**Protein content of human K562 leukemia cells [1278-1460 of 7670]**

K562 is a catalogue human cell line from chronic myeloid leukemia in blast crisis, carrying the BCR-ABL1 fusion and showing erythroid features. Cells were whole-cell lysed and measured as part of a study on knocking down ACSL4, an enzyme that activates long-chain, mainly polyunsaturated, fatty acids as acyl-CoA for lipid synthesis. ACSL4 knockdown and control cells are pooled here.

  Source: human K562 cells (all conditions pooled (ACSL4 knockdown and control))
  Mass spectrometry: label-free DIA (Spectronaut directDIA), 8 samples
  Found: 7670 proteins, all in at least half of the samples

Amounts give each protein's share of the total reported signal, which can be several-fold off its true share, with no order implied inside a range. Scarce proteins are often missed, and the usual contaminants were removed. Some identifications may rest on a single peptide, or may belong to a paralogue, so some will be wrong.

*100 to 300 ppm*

| symbol | accession | protein |
| --- | --- | --- |
| ACTR3B | Q9P1U1 | Actin-related protein 3B |
| ADD1 | P35611 | Alpha-adducin |
| AFG2B | Q9BVQ7 | ATPase family gene 2 protein homolog B |
| AK1 | P00568 | Adenylate kinase isoenzyme 1 |
| ARHGAP1 | Q07960 | Rho GTPase-activating protein 1 |
| ARL8B | Q9NVJ2 | ADP-ribosylation factor-like protein 8B |
| BAZ1B | Q9UIG0 | Tyrosine-protein kinase BAZ1B |
| CD2AP | Q9Y5K6 | CD2-associated protein |
| CDK11B | P21127 | Cyclin-dependent kinase 11B |
| CPSF3 | Q9UKF6 | Cleavage and polyadenylation specificity factor subunit 3 |
| CTNNBL1 | Q8WYA6 | Beta-catenin-like protein 1 |
| DDX50 | Q9BQ39 | ATP-dependent RNA helicase DDX50 |
| DIABLO | Q9NR28 | Diablo IAP-binding mitochondrial protein |
| ENSEMBL:ENSBTAP00000034412 | ENSEMBL:ENSBTAP00000034412 | taurus) similar to C4b-binding protein alpha chain |
| FKBP8 | Q14318 | Peptidyl-prolyl cis-trans isomerase FKBP8 |
| HNRNPA0 | Q13151 | Heterogeneous nuclear ribonucleoprotein A0 |
| IGF2BP3 | O00425 | Insulin-like growth factor 2 mRNA-binding protein 3 |
| ITGAE | P38570 | Integrin alpha-E |
| LAMP1 | P11279 | Lysosome-associated membrane glycoprotein 1 |
| MAD2L1 | Q13257 | Mitotic spindle assembly checkpoint protein MAD2A |
| MDC1 | Q14676 | Mediator of DNA damage checkpoint protein 1 |
| MOB1B | Q7L9L4 | MOB kinase activator 1B |
| NAA10 | P41227 | N-alpha-acetyltransferase 10 |
| NDUFS3 | O75489 | NADH dehydrogenase [ubiquinone] iron-sulfur protein 3, mitochondrial |
| NOL6 | Q9H6R4 | Nucleolar protein 6 |
| NOP56 | O00567 | Nucleolar protein 56 |
| NQO1 | P15559 | NAD(P)H dehydrogenase [quinone] 1 |
| NUP85 | Q9BW27 | Nuclear pore complex protein Nup85 |
| OSGEP | Q9NPF4 | tRNA N6-adenosine threonylcarbamoyltransferase |
| PICALM | Q13492 | Phosphatidylinositol-binding clathrin assembly protein |
| PLIN3 | O60664 | Perilipin-3 |
| PREP | P48147 | Prolyl endopeptidase |
| PRPF4 | O43172 | U4/U6 small nuclear ribonucleoprotein Prp4 |
| RPA3 | P35244 | Replication protein A 14 kDa subunit |
| RPTOR | Q8N122 | Regulatory-associated protein of mTOR |
| RTTN | Q86VV8 | Rotatin |
| SDF2L1 | Q9HCN8 | Stromal cell-derived factor 2-like protein 1 |
| SLC25A4 | P12235 | ADP/ATP translocase 1 |
| SLTM | Q9NWH9 | SAFB-like transcription modulator |
| SMARCA4 | P51532 | SWI/SNF-related matrix-associated actin-dependent regulator of chromatin subfamily A member 4 |
| SNX1 | Q13596 | Sorting nexin-1 |
| SPTAN1 | Q13813 | Spectrin alpha chain, non-erythrocytic 1 |
| SRRM1 | Q8IYB3 | Serine/arginine repetitive matrix protein 1 |
| TBRG4 | Q969Z0 | FAST kinase domain-containing protein 4 |
| TFB2M | Q9H5Q4 | Dimethyladenosine transferase 2, mitochondrial |
| TIPRL | O75663 | TIP41-like protein |
| TUBG1 | P23258 | Tubulin gamma-1 chain |
| UFC1 | Q9Y3C8 | Ubiquitin-fold modifier-conjugating enzyme 1 |
| USP9X | Q93008 | Ubiquitin carboxyl-terminal hydrolase 9X |
| VASP | P50552 | Vasodilator-stimulated phosphoprotein |
| WDR44 | Q5JSH3 | WD repeat-containing protein 44 |
| WDR5 | P61964 | WD repeat-containing protein 5 |
| XPOT | O43592 | Exportin-T |

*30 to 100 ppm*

| gene name | accession | protein |
| --- | --- | --- |
| ABCB7 | O75027 | Iron-sulfur clusters transporter ABCB7, mitochondrial |
| ABHD14B | Q96IU4 | Putative protein-lysine deacylase ABHD14B |
| AKR7A2 | O43488 | Aflatoxin B1 aldehyde reductase member 2 |
| ALDH2 | P05091 | Aldehyde dehydrogenase, mitochondrial |
| ANXA3 | P12429 | Annexin A3 |
| AP3B1 | O00203 | AP-3 complex subunit beta-1 |
| AQR | O60306 | RNA helicase aquarius |
| ARL1 | P40616 | ADP-ribosylation factor-like protein 1 |
| ARL8A | Q96BM9 | ADP-ribosylation factor-like protein 8A |
| ARPC5L | Q9BPX5 | Actin-related protein 2/3 complex subunit 5-like protein |
| ARRB1 | P49407 | Beta-arrestin-1 |
| ATP1B3 | P54709 | Sodium/potassium-transporting ATPase subunit beta-3 |
| AUP1 | Q9Y679 | Lipid droplet-regulating VLDL assembly factor AUP1 |
| BOP1 | Q14137 | Ribosome biogenesis protein BOP1 |
| BRD4 | O60885 | Bromodomain-containing protein 4 |
| CARHSP1 | Q9Y2V2 | Calcium-regulated heat-stable protein 1 |
| CCDC86 | Q9H6F5 | Coiled-coil domain-containing protein 86 |
| CCNB1 | P14635 | G2/mitotic-specific cyclin-B1 |
| CCNK | O75909 | Cyclin-K |
| CDC45 | O75419 | Cell division control protein 45 homolog |
| CDC73 | Q6P1J9 | Parafibromin |
| CIAO1 | O76071 | Probable cytosolic iron-sulfur protein assembly protein CIAO1 |
| CIAPIN1 | Q6FI81 | Anamorsin |
| CMPK2 | Q5EBM0 | UMP-CMP kinase 2, mitochondrial |
| COQ6 | Q9Y2Z9 | Ubiquinone biosynthesis monooxygenase COQ6, mitochondrial |
| CORO7 | P57737 | Coronin-7 |
| CPNE3 | O75131 | Copine-3 |
| CPPED1 | Q9BRF8 | Serine/threonine-protein phosphatase CPPED1 |
| CROCC | Q5TZA2 | Rootletin |
| CTSZ | Q9UBR2 | Cathepsin Z |
| CUL1 | Q13616 | Cullin-1 |
| CUL3 | Q13618 | Cullin-3 |
| CYB5R1 | Q9UHQ9 | NADH-cytochrome b5 reductase 1 |
| CYFIP1 | Q7L576 | Cytoplasmic FMR1-interacting protein 1 |
| DAP3 | P51398 | Small ribosomal subunit protein mS29 |
| DARS2 | Q6PI48 | Aspartate--tRNA ligase, mitochondrial |
| DCXR | Q7Z4W1 | L-xylulose reductase |
| DDX54 | Q8TDD1 | ATP-dependent RNA helicase DDX54 |
| DHCR7 | Q9UBM7 | 7-dehydrocholesterol reductase |
| DIS3 | Q9Y2L1 | Exosome complex exonuclease RRP44 |
| EBNA1BP2 | Q99848 | Probable rRNA-processing protein EBP2 |
| EBP | Q15125 | 3-beta-hydroxysteroid-Delta(8),Delta(7)-isomerase |
| EIF2A | Q9BY44 | Eukaryotic translation initiation factor 2A |
| EIF2D | P41214 | Eukaryotic translation initiation factor 2D |
| ELAC2 | Q9BQ52 | Zinc phosphodiesterase ELAC protein 2 |
| ELP1 | O95163 | Elongator complex protein 1 |
| EXOSC10 | Q01780 | Exosome complex component 10 |
| EXOSC2 | Q13868 | Exosome complex component RRP4 |
| FAF2 | Q96CS3 | FAS-associated factor 2 |
| FUBP3 | Q96I24 | Far upstream element-binding protein 3 |
| GNAI3 | P08754 | Guanine nucleotide-binding protein G(i) subunit alpha-3 |
| H1-10 | Q92522 | Histone H1.10 |
| H2AC20/H2AC18 | Q16777 | Histone H2A type 2-C |
| HAT1 | O14929 | Histone acetyltransferase type B catalytic subunit |
| HIGD1A | Q9Y241 | HIG1 domain family member 1A, mitochondrial |
| HINT1 | P49773 | Adenosine 5'-monophosphoramidase HINT1 |
| HSPBP1 | Q9NZL4 | Hsp70-binding protein 1 |
| IGF2R | P11717 | Cation-independent mannose-6-phosphate receptor |
| ILKAP | Q9H0C8 | Integrin-linked kinase-associated serine/threonine phosphatase 2C |
| IPO9 | Q96P70 | Importin-9 |
| LRRC40 | Q9H9A6 | Leucine-rich repeat-containing protein 40 |
| LYPLAL1 | Q5VWZ2 | Lysophospholipase-like protein 1 |
| MAGEA4 | P43358 | Melanoma-associated antigen 4 |
| MAP1B | P46821 | Microtubule-associated protein 1B |
| MAP4K4 | O95819 | Mitogen-activated protein kinase kinase kinase kinase 4 |
| MOV10 | Q9HCE1 | Helicase MOV-10 |
| MRPL1 | Q9BYD6 | Large ribosomal subunit protein uL1m |
| MRPL22 | Q9NWU5 | Large ribosomal subunit protein uL22m |
| MRPS17 | Q9Y2R5 | Small ribosomal subunit protein uS17m |
| MRPS7 | Q9Y2R9 | Small ribosomal subunit protein uS7m |
| MVD | P53602 | Diphosphomevalonate decarboxylase |
| NAXE | Q8NCW5 | NAD(P)H-hydrate epimerase |
| NCAPD2 | Q15021 | Condensin complex subunit 1 |
| NDUFA10 | O95299 | NADH dehydrogenase [ubiquinone] 1 alpha subcomplex subunit 10, mitochondrial |
| NELFB | Q8WX92 | Negative elongation factor B |
| NOMO2 | Q5JPE7 | BOS complex subunit NOMO2 |
| NOP53 | Q9NZM5 | Ribosome biogenesis protein NOP53 |
| NRAS | P01111 | GTPase NRas |
| NUCKS1 | Q9H1E3 | Nuclear ubiquitous casein and cyclin-dependent kinase substrate 1 |
| NUP153 | P49790 | Nuclear pore complex protein Nup153 |
| OGDH | Q02218 | 2-oxoglutarate dehydrogenase complex component E1 |
| PAFAH1B3 | Q15102 | Platelet-activating factor acetylhydrolase IB subunit alpha1 |
| PAIP1 | Q9H074 | Polyadenylate-binding protein-interacting protein 1 |
| PARD6A | Q9NPB6 | Partitioning defective 6 homolog alpha |
| PLOD3 | O60568 | Multifunctional procollagen lysine hydroxylase and glycosyltransferase LH3 |
| PPP1R12A | O14974 | Protein phosphatase 1 regulatory subunit 12A |
| PRKACB | P22694 | cAMP-dependent protein kinase catalytic subunit beta |
| PRKAG1 | P54619 | 5'-AMP-activated protein kinase subunit gamma-1 |
| PRKAR2A | P13861 | cAMP-dependent protein kinase type II-alpha regulatory subunit |
| PTCD3 | Q96EY7 | Small ribosomal subunit protein mS39 |
| PUS1 | Q9Y606 | Pseudouridylate synthase 1 homolog |
| PYCR2 | Q96C36 | Pyrroline-5-carboxylate reductase 2 |
| QDPR | P09417 | Dihydropteridine reductase |
| RAB1A | P62820 | Ras-related protein Rab-1A |
| RAB27B | O00194 | Ras-related protein Rab-27B |
| RAB3GAP2 | Q9H2M9 | Rab3 GTPase-activating protein non-catalytic subunit |
| RAD50 | Q92878 | DNA repair protein RAD50 |
| RAVER1 | Q8IY67 | Ribonucleoprotein PTB-binding 1 |
| RBM17 | Q96I25 | Splicing factor 45 |
| RCOR3 | Q9P2K3 | REST corepressor 3 |
| RTN3 | O95197 | Reticulon-3 |
| SCAMP3 | O14828 | Secretory carrier-associated membrane protein 3 |
| SEC23B | Q15437 | Protein transport protein Sec23B |
| SEPTIN6 | Q14141 | Septin-6 |
| SH3BGRL | O75368 | Adapter SH3BGRL |
| SLC25A21 | Q9BQT8 | Mitochondrial 2-oxodicarboxylate carrier |
| SLC7A5 | Q01650 | Large neutral amino acids transporter small subunit 1 |
| SMARCA2 | P51531 | SWI/SNF-related matrix-associated actin-dependent regulator of chromatin subfamily A member 2 |
| SNRPN | P63162 | Small nuclear ribonucleoprotein-associated protein N |
| SRSF5 | Q13243 | Serine/arginine-rich splicing factor 5 |
| STT3B | Q8TCJ2 | Dolichyl-diphosphooligosaccharide--protein glycosyltransferase subunit STT3B |
| SUPT5H | O00267 | Transcription elongation factor SPT5 |
| SYPL1 | Q16563 | Synaptophysin-like protein 1 |
| TBCA | O75347 | Tubulin-specific chaperone A |
| TBCB | Q99426 | Tubulin-folding cofactor B |
| TCP11L2 | Q8N4U5 | T-complex protein 11-like protein 2 |
| THOC6 | Q86W42 | THO complex subunit 6 |
| THOC7 | Q6I9Y2 | THO complex subunit 7 |
| TK1 | P04183 | Thymidine kinase, cytosolic |
| TMEM167A | Q8TBQ9 | Protein kish-A |
| TNPO3 | Q9Y5L0 | Transportin-3 |
| TOE1 | Q96GM8 | Target of EGR1 protein 1 |
| TRIM25 | Q14258 | E3 ubiquitin/ISG15 ligase TRIM25 |
| TSR1 | Q2NL82 | Pre-rRNA-processing protein TSR1 homolog |
| TWF2 | Q6IBS0 | Twinfilin-2 |
| UCK2 | Q9BZX2 | Uridine-cytidine kinase 2 |
| VBP1 | P61758 | Prefoldin subunit 3 |
| WDR12 | Q9GZL7 | Ribosome biogenesis protein WDR12 |
| WNK1 | Q9H4A3 | Serine/threonine-protein kinase WNK1 |
| ZMPSTE24 | O75844 | CAAX prenyl protease 1 homolog |